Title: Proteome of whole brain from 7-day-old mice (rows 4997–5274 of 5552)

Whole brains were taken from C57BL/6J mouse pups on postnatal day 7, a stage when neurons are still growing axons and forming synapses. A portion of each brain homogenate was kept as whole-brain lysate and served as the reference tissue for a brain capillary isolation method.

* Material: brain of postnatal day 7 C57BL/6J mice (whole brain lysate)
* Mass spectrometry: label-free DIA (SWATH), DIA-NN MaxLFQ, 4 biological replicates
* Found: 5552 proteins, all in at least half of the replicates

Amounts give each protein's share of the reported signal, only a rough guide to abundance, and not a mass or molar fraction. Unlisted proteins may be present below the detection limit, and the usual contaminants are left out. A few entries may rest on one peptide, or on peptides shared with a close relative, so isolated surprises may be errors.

* Ep300 (Histone acetyltransferase p300) | 8.1 ppm
* Tbccd1 (TBCC domain-containing protein 1) | 8 ppm
* Slc31a1 (High affinity copper uptake protein 1) | 8 ppm
* Gtf3c2 (General transcription factor 3C polypeptide 2) | 8 ppm
* Rpp30 (Ribonuclease P protein subunit p30) | 8 ppm
* Wdr46 (WD repeat-containing protein 46) | 8 ppm
* Mfsd10 (Major facilitator superfamily domain-containing protein 10) | 8 ppm
* Osbpl5 (Oxysterol-binding protein-related protein 5) | 8 ppm
* Sfr1 (Swi5-dependent recombination DNA repair protein 1 homolog) | 8 ppm
* Tinagl1 (Tubulointerstitial nephritis antigen-like) | 8 ppm
* Rpl7l1 (Large ribosomal subunit protein uL30-like 1) | 8 ppm
* Asb6 (Ankyrin repeat and SOCS box protein 6) | 7.9 ppm
* Ggcx (Vitamin K-dependent gamma-carboxylase) | 7.9 ppm
* Npm3 (Nucleoplasmin-3) | 7.9 ppm
* Lrrtm1 (Leucine-rich repeat transmembrane neuronal protein 1) | 7.9 ppm
* Zfp41 (Zinc finger protein 41) | 7.9 ppm
* Fcho2 (F-BAR domain only protein 2) | 7.9 ppm
* Siglec1 (Sialoadhesin) | 7.9 ppm
* Mindy2 (Ubiquitin carboxyl-terminal hydrolase MINDY-2) | 7.9 ppm
* Nacad (NAC-alpha domain-containing protein 1) | 7.9 ppm
* Ubr1 (E3 ubiquitin-protein ligase UBR1) | 7.9 ppm
* Slc5a6 (Sodium-dependent multivitamin transporter) | 7.9 ppm
* Ubqln4 (Ubiquilin-4) | 7.9 ppm
* Ankrd28 (Serine/threonine-protein phosphatase 6 regulatory ankyrin repeat subunit A) | 7.9 ppm
* Bcl2l2 (Bcl-2-like protein 2) | 7.9 ppm
* Oscp1 (Protein OSCP1) | 7.9 ppm
* Pitpnm3 (Membrane-associated phosphatidylinositol transfer protein 3) | 7.9 ppm
* Tmem62 (Transmembrane protein 62) | 7.8 ppm
* Adgre5 (Adhesion G protein-coupled receptor E5) | 7.8 ppm
* Pcdh11x (Protocadherin 11 X-linked) | 7.8 ppm
* Stx5 (Syntaxin-5) | 7.8 ppm
* Pdf (Peptide deformylase, mitochondrial) | 7.8 ppm
* Med23 (Mediator of RNA polymerase II transcription subunit 23) | 7.7 ppm
* Ascc1 (Activating signal cointegrator 1 complex subunit 1) | 7.7 ppm
* Rbfox1 (RNA binding protein fox-1 homolog 1) | 7.7 ppm
* Mtmr3 (Phosphatidylinositol-3,5-bisphosphate 3-phosphatase MTMR3) | 7.7 ppm
* Ndfip1 (NEDD4 family-interacting protein 1) | 7.7 ppm
* Tspyl5 (Testis-specific Y-encoded-like protein 5) | 7.6 ppm
* Wwc1 (Protein KIBRA) | 7.6 ppm
* Nsd1 (Histone-lysine N-methyltransferase, H3 lysine-36 specific) | 7.6 ppm
* Ephb6 (Ephrin type-B receptor 6) | 7.6 ppm
* Apoh (Beta-2-glycoprotein 1) | 7.6 ppm
* Mbp (Myelin basic protein) | 7.6 ppm
* Rmc1 (Regulator of MON1-CCZ1 complex) | 7.5 ppm
* Col3a1 (Collagen alpha-1(III) chain) | 7.5 ppm
* Hmcn1 (Hemicentin-1) | 7.5 ppm
* Rbm42 (RNA-binding protein 42) | 7.5 ppm
* Sgsh (Heparan N-sulfatase) | 7.5 ppm
* Hsd11b1 (11-beta-hydroxysteroid dehydrogenase 1) | 7.5 ppm
* Cmss1 (Protein CMSS1) | 7.5 ppm
* C2cd2 (C2 domain-containing protein 2) | 7.5 ppm
* Cgnl1 (Cingulin-like protein 1) | 7.5 ppm
* Entpd1 (Ectonucleoside triphosphate diphosphohydrolase 1) | 7.5 ppm
* Ubr3 (E3 ubiquitin-protein ligase UBR3) | 7.5 ppm
* Dolpp1 (Dolichyldiphosphatase 1) | 7.5 ppm
* Csad (Cysteine sulfinic acid decarboxylase) | 7.4 ppm
* Als2 (Alsin) | 7.4 ppm
* Tmem38b (Trimeric intracellular cation channel type B) | 7.4 ppm
* Pet117 (Protein PET117 homolog, mitochondrial) | 7.4 ppm
* Sipa1l1 (Signal-induced proliferation-associated 1-like protein 1) | 7.4 ppm
* Cers4 (Ceramide synthase 4) | 7.4 ppm
* Txndc16 (Thioredoxin domain-containing protein 16) | 7.4 ppm
* Mafg (Transcription factor MafG) | 7.3 ppm
* Tspan31 (Tetraspanin-31) | 7.3 ppm
* Arhgef10l (Rho guanine nucleotide exchange factor 10-like protein) | 7.3 ppm
* Poldip3 (Polymerase delta-interacting protein 3) | 7.3 ppm
* Abcc9 (ATP-binding cassette sub-family C member 9) | 7.3 ppm
* Gtf3c3 (General transcription factor IIIC, polypeptide 3) | 7.3 ppm
* F8a1 (40-kDa huntingtin-associated protein) | 7.3 ppm
* Ankrd17 (Ankyrin repeat domain-containing protein 17) | 7.3 ppm
* Mtif2 (Translation initiation factor IF-2, mitochondrial) | 7.3 ppm
* Gfm2 (Ribosome-releasing factor 2, mitochondrial) | 7.2 ppm
* Pik3ca (Phosphatidylinositol 4,5-bisphosphate 3-kinase catalytic subunit alpha isoform) | 7.2 ppm
* Prkab2 (5'-AMP-activated protein kinase subunit beta-2) | 7.2 ppm
* Slc22a6 (Solute carrier family 22 member 6) | 7.2 ppm
* Med10 (Mediator of RNA polymerase II transcription subunit 10) | 7.1 ppm
* Extl3 (Exostosin-like 3) | 7.1 ppm
* Chtf18 (Chromosome transmission fidelity protein 18 homolog) | 7.1 ppm
* Tdg (G/T mismatch-specific thymine DNA glycosylase) | 7.1 ppm
* Cd38 (ADP-ribosyl cyclase/cyclic ADP-ribose hydrolase 1) | 7.1 ppm
* Ehhadh (Peroxisomal bifunctional enzyme) | 7.1 ppm
* Ly6c1 (Lymphocyte antigen 6C1) | 7.1 ppm
* Sap30bp (SAP30-binding protein) | 7 ppm
* Odr4 (Protein odr-4 homolog) | 7 ppm
* Myt1 (Myelin transcription factor 1) | 7 ppm
* Noa1 (Nitric oxide-associated protein 1) | 7 ppm
* Wdr3 (WD repeat-containing protein 3) | 6.9 ppm
* Rmnd5a (E3 ubiquitin-protein ligase RMND5A) | 6.9 ppm
* Gdap2 (Ganglioside-induced differentiation-associated protein 2) | 6.9 ppm
* Ephx2 (Bifunctional epoxide hydrolase 2) | 6.9 ppm
* Th (Tyrosine 3-monooxygenase) | 6.9 ppm
* Pofut1 (GDP-fucose protein O-fucosyltransferase 1) | 6.9 ppm
* Acot2 (Acyl-coenzyme A thioesterase 2, mitochondrial) | 6.9 ppm
* Siae (Sialate O-acetylesterase) | 6.9 ppm
* Dnajc30 (DnaJ homolog subfamily C member 30, mitochondrial) | 6.8 ppm
* Trim35 (E3 ubiquitin-protein ligase TRIM35) | 6.8 ppm
* Pgbd5 (PiggyBac transposable element-derived protein 5) | 6.8 ppm
* Prkd3 (Serine/threonine-protein kinase D3) | 6.8 ppm
* Plekha6 (Pleckstrin homology domain-containing family A member 6) | 6.8 ppm
* Mfsd1 (Lysosomal dipeptide transporter MFSD1) | 6.8 ppm
* Nyap2 (Neuronal tyrosine-phosphorylated phosphoinositide-3-kinase adapter 2) | 6.8 ppm
* Itih2 (Inter-alpha-trypsin inhibitor heavy chain H2) | 6.8 ppm
* Edem3 (ER degradation-enhancing alpha-mannosidase-like protein 3) | 6.8 ppm
* Gprin3 (G protein-regulated inducer of neurite outgrowth 3) | 6.8 ppm
* Pwp1 (Periodic tryptophan protein 1 homolog) | 6.8 ppm
* Hmgn5 (High mobility group nucleosome-binding domain-containing protein 5) | 6.8 ppm
* Ankrd50 (Ankyrin repeat domain 50) | 6.7 ppm
* Csrp2 (Cysteine and glycine-rich protein 2) | 6.7 ppm
* Lmbr1l/Lmbr1 (Protein LMBR1L) | 6.7 ppm
* Dcaf13 (DDB1- and CUL4-associated factor 13) | 6.7 ppm
* Ppp1r12c (Protein phosphatase 1 regulatory subunit 12C) | 6.7 ppm
* Slc35f2 (Solute carrier family 35 member F2) | 6.7 ppm
* Usp30 (Ubiquitin carboxyl-terminal hydrolase 30) | 6.7 ppm
* Ddx24 (ATP-dependent RNA helicase DDX24) | 6.7 ppm
* Neu1 (Sialidase-1) | 6.7 ppm
* Btbd8 (BTB/POZ domain-containing protein 8) | 6.7 ppm
* Brd1 (Bromodomain-containing protein 1) | 6.7 ppm
* St8sia3 (Alpha-N-acetylneuraminate alpha-2,8-sialyltransferase ST8SIA3) | 6.7 ppm
* Fem1b (Protein fem-1 homolog B) | 6.7 ppm
* Stat6 (Signal transducer and transcription activator 6) | 6.6 ppm
* Rbbp7 (Histone-binding protein RBBP7) | 6.6 ppm
* Bcl7b/Bcl7a (B-cell CLL/lymphoma 7 protein family member B) | 6.6 ppm
* Galns (N-acetylgalactosamine-6-sulfatase) | 6.6 ppm
* Fzd3 (Frizzled-3) | 6.6 ppm
* Epm2a (Laforin) | 6.6 ppm
* Btbd9 (BTB/POZ domain-containing protein 9) | 6.6 ppm
* Gtf2b (Transcription initiation factor IIB) | 6.6 ppm
* Ccm2 (Cerebral cavernous malformations protein 2 homolog) | 6.6 ppm
* Slc35e1 (Solute carrier family 35 member E1) | 6.6 ppm
* Mt2 (Metallothionein-2) | 6.6 ppm
* Rdh10 (Retinol dehydrogenase 10) | 6.6 ppm
* Tmem47 (Transmembrane protein 47) | 6.5 ppm
* Kazn (Kazrin) | 6.5 ppm
* Lpar1 (Lysophosphatidic acid receptor 1) | 6.5 ppm
* Lyrm7 (Complex III assembly factor LYRM7) | 6.5 ppm
* Slc22a8 (Organic anion transporter 3) | 6.5 ppm
* Abcc4 (ATP-binding cassette sub-family C member 4) | 6.4 ppm
* Coch (Cochlin) | 6.4 ppm
* Nxt2/Nxt1 (NTF2-related export protein 2) | 6.4 ppm
* Kiaa0319 (Dyslexia-associated protein KIAA0319 homolog) | 6.4 ppm
* Myo16 (Unconventional myosin-XVI) | 6.4 ppm
* Parva (Alpha-parvin) | 6.4 ppm
* Znf580 (Zinc finger protein 580) | 6.4 ppm
* Csnk1g3 (Casein kinase I isoform gamma-3) | 6.4 ppm
* Ercc4 (DNA repair endonuclease XPF) | 6.4 ppm
* Mboat2 (Membrane-bound glycerophospholipid O-acyltransferase 2) | 6.4 ppm
* Lrrn3 (Leucine-rich repeat neuronal protein 3) | 6.4 ppm
* Smg9 (Nonsense-mediated mRNA decay factor SMG9) | 6.4 ppm
* Pnkd (Probable thioesterase PNKD) | 6.4 ppm
* Mt1 (Metallothionein-1) | 6.3 ppm
* Yy1 (Transcriptional repressor protein YY1) | 6.3 ppm
* Rac2 (Ras-related C3 botulinum toxin substrate 2) | 6.3 ppm
* Brcc3 (Lys-63-specific deubiquitinase BRCC36) | 6.3 ppm
* Toe1 (Target of EGR1 protein 1) | 6.3 ppm
* Mcm3 (DNA replication licensing factor MCM3) | 6.3 ppm
* Iap (IgE-binding protein) | 6.3 ppm
* Ube2g1 (Ubiquitin-conjugating enzyme E2 G1) | 6.3 ppm
* Pcdha4/Pcdha7/Pcdha10 (Protocadherin alpha-4) | 6.3 ppm
* Dmap1 (DNA methyltransferase 1-associated protein 1) | 6.3 ppm
* Hdac3 (Histone deacetylase 3) | 6.3 ppm
* Itga2 (Integrin alpha-2) | 6.3 ppm
* Bcl2 (Apoptosis regulator Bcl-2) | 6.3 ppm
* Steep1 (STING ER exit protein) | 6.3 ppm
* Xrcc5 (X-ray repair cross-complementing protein 5) | 6.2 ppm
* Cfdp1 (Craniofacial development protein 1) | 6.2 ppm
* Fmc1 (Protein FMC1 homolog) | 6.2 ppm
* Lyplal1 (Lysophospholipase-like protein 1) | 6.2 ppm
* Kbtbd2 (Kelch repeat and BTB domain-containing protein 2) | 6.2 ppm
* Cdh1 (Cadherin-1) | 6.2 ppm
* Pzp (Pregnancy zone protein) | 6.2 ppm
* Rbm28 (RNA-binding protein 28) | 6.2 ppm
* Kpna2 (Importin subunit alpha-1) | 6.2 ppm
* Hapln1 (Hyaluronan and proteoglycan link protein 1) | 6.2 ppm
* P2ry12 (P2Y purinoceptor 12) | 6.2 ppm
* Gtf2e2 (General transcription factor IIE subunit 2) | 6.2 ppm
* S100b (Protein S100-B) | 6.1 ppm
* Plcl1 (Inactive phospholipase C-like protein 1) | 6.1 ppm
* Noc3l (Nucleolar complex protein 3 homolog) | 6.1 ppm
* Stx4 (Syntaxin-4) | 6.1 ppm
* Nkap (NF-kappa-B-activating protein) | 6.1 ppm
* Ddx47 (Probable ATP-dependent RNA helicase DDX47) | 6.1 ppm
* Pld1 (Phospholipase D1) | 6.1 ppm
* Use1 (Vesicle transport protein USE1) | 6.1 ppm
* Cyp2d22 (Cytochrome P450) | 6.1 ppm
* Acvr1b (Activin receptor type-1B) | 6 ppm
* Ift27 (Intraflagellar transport protein 27 homolog) | 6 ppm
* Pop1 (Processing of 1, ribonuclease P/MRP family, (S. cerevisiae)) | 6 ppm
* Pum3 (Pumilio homolog 3) | 6 ppm
* Nol9 (Polynucleotide 5'-hydroxyl-kinase NOL9) | 6 ppm
* Tor2a (Torsin-2A) | 6 ppm
* Phip (PH-interacting protein) | 6 ppm
* Kdm1b (Lysine-specific histone demethylase 1B) | 5.9 ppm
* Ttc9c (Tetratricopeptide repeat protein 9C) | 5.9 ppm
* Rb1cc1 (RB1-inducible coiled-coil protein 1) | 5.9 ppm
* Gabpa (GA-binding protein alpha chain) | 5.9 ppm
* Kcna4 (Potassium voltage-gated channel subfamily A member 4) | 5.9 ppm
* Rprd2 (Regulation of nuclear pre-mRNA domain-containing protein 2) | 5.9 ppm
* Nup88 (Nuclear pore complex protein Nup88) | 5.9 ppm
* Zdhhc13 (Palmitoyltransferase ZDHHC13) | 5.9 ppm
* Cdk19/Cdk8 (Cyclin-dependent kinase 19) | 5.9 ppm
* Psmg3 (Proteasome assembly chaperone 3) | 5.9 ppm
* Cebpz (CCAAT/enhancer-binding protein zeta) | 5.9 ppm
* Exosc4 (Exosome complex component RRP41) | 5.9 ppm
* Exd2 (Exonuclease 3'-5' domain-containing protein 2) | 5.9 ppm
* Mrps12 (Small ribosomal subunit protein uS12m) | 5.8 ppm
* Nup153 (Nuclear pore complex protein Nup153) | 5.8 ppm
* Hdac11 (Histone deacetylase 11) | 5.8 ppm
* Fat4 (Protocadherin Fat 4) | 5.8 ppm
* Tbck (TBC domain-containing protein kinase-like protein) | 5.8 ppm
* Kcnt1 (Potassium channel subfamily T member 1) | 5.8 ppm
* Sdcbp (Syntenin-1) | 5.8 ppm
* Ntsr1 (Neurotensin receptor type 1) | 5.8 ppm
* Moxd1 (DBH-like monooxygenase protein 1) | 5.8 ppm
* Mcm2 (DNA replication licensing factor MCM2) | 5.8 ppm
* Tmem260 (Protein O-mannosyl-transferase TMEM260) | 5.8 ppm
* Mdk (Midkine) | 5.8 ppm
* Ddx56 (Probable ATP-dependent RNA helicase DDX56) | 5.7 ppm
* Nle1 (Notchless protein homolog 1) | 5.7 ppm
* Kcnn3 (Small conductance calcium-activated potassium channel protein 3) | 5.7 ppm
* Rgs6 (Regulator of G-protein signaling 6) | 5.7 ppm
* Snx13 (Sorting nexin-13) | 5.7 ppm
* Tmem267 (Transmembrane protein 267) | 5.7 ppm
* Iqgap2 (Ras GTPase-activating-like protein IQGAP2) | 5.7 ppm
* Slc25a14 (Brain mitochondrial carrier protein 1) | 5.7 ppm
* Tmem38a (Trimeric intracellular cation channel type A) | 5.7 ppm
* Lpcat2 (Lysophosphatidylcholine acyltransferase 2) | 5.7 ppm
* Ddrgk1 (DDRGK domain-containing protein 1) | 5.6 ppm
* Cnep1r1 (Nuclear envelope phosphatase-regulatory subunit 1) | 5.6 ppm
* Pcnx3 (Pecanex-like protein 3) | 5.6 ppm
* Tbc1d10a (TBC1 domain family member 10A) | 5.6 ppm
* Slc35f1 (Solute carrier family 35 member F1) | 5.6 ppm
* Icmt (Protein-S-isoprenylcysteine O-methyltransferase) | 5.6 ppm
* Serhl (Serine hydrolase-like protein) | 5.6 ppm
* Mtatp6 (ATP synthase F(0) complex subunit a) | 5.5 ppm
* Nudt7 (Peroxisomal coenzyme A diphosphatase NUDT7) | 5.5 ppm
* Ikbip (Inhibitor of nuclear factor kappa-B kinase-interacting protein) | 5.5 ppm
* Lrrc4c (Leucine-rich repeat-containing protein 4C) | 5.5 ppm
* Mmp14 (Matrix metalloproteinase-14) | 5.5 ppm
* Imp4 (U3 small nucleolar ribonucleoprotein protein IMP4) | 5.5 ppm
* Kcnj13 (Inward rectifier potassium channel 13) | 5.5 ppm
* Maz (Myc-associated zinc finger protein) | 5.4 ppm
* Ighg2c (Immunoglobulin heavy constant gamma 2C) | 5.4 ppm
* Tcof1 (Treacle protein) | 5.4 ppm
* Cd34 (Hematopoietic progenitor cell antigen CD34) | 5.4 ppm
* Arid1b (AT-rich interactive domain-containing protein 1B) | 5.3 ppm
* Reps2 (RalBP1-associated Eps domain-containing protein 2) | 5.3 ppm
* Epb41l5 (Band 4.1-like protein 5) | 5.3 ppm
* Gatad2a (Transcriptional repressor p66 alpha) | 5.3 ppm
* Stat3 (Signal transducer and activator of transcription 3) | 5.3 ppm
* Pdyn (Proenkephalin-B) | 5.3 ppm
* Lrch3 (DISP complex protein LRCH3) | 5.3 ppm
* Abhd14b (Putative protein-lysine deacylase ABHD14B) | 5.3 ppm
* Sanbr (SANT and BTB domain regulator of class switch recombination) | 5.2 ppm
* Pdgfrb (Platelet-derived growth factor receptor beta) | 5.2 ppm
* Jakmip2 (Janus kinase and microtubule-interacting protein 2) | 5.2 ppm
* Prodh (Proline dehydrogenase 1, mitochondrial) | 5.2 ppm
* Pip4k2c (Phosphatidylinositol 5-phosphate 4-kinase type-2 gamma) | 5.2 ppm
* Pars2 (Probable proline--tRNA ligase, mitochondrial) | 5.2 ppm
* Stk4 (Serine/threonine-protein kinase 4) | 5.1 ppm
* Ctu2 (Cytoplasmic tRNA 2-thiolation protein 2) | 5.1 ppm
* Cth (Cystathionine gamma-lyase) | 5.1 ppm
* Nop14 (Nucleolar protein 14) | 5.1 ppm
* Stag2/Stag1 (Cohesin subunit SA-2) | 5.1 ppm
* Tns1 (Tensin-1) | 5 ppm
* Glt8d1 (Glycosyltransferase 8 domain-containing protein 1) | 5 ppm
* Fam131a (Protein FAM131A) | 5 ppm
* Ppp2r1b (Serine/threonine-protein phosphatase 2A 65 kDa regulatory subunit A beta isoform) | 5 ppm
* Krr1 (KRR1 small subunit processome component homolog) | 5 ppm
* Mrpl30 (Large ribosomal subunit protein uL30m) | 5 ppm
* Ptp4a3 (Protein tyrosine phosphatase type IVA 3) | 5 ppm
* Taf9b (Transcription initiation factor TFIID subunit 9B) | 5 ppm
* Kiaa2013 (Uncharacterized protein KIAA2013) | 5 ppm
* Dcn (Decorin) | 5 ppm
* Mfsd2a (Sodium-dependent lysophosphatidylcholine symporter 1) | 5 ppm
* Atp13a2 (Polyamine-transporting ATPase 13A2) | 5 ppm
* Ss18l1 (Calcium-responsive transactivator) | 4.9 ppm
* Utp20 (Small subunit processome component 20 homolog) | 4.9 ppm
* Senp3 (Sentrin-specific protease 3) | 4.9 ppm